**Canis lupus Insulin-like growth factor-binding protein 5 (IGFBP5)**

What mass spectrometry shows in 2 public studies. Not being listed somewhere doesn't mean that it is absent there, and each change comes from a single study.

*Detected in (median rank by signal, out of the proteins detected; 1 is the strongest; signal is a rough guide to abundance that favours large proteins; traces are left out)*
- cerebrospinal fluid	no. 270 of 1000 (1 study)
- mammary tumor	no. 1000 of 2000 (1 study)

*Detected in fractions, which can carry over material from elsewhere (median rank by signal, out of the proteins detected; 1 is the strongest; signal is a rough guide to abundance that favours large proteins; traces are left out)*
- cerebrospinal fluid, depleted of abundant proteins	no. 160 of 1100 (1 study)

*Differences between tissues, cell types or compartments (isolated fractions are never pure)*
- SEC fraction 3 (EV-enriched) vs intact CSF — pooled cerebrospinal fluid from dogs — 6x lower (n=3)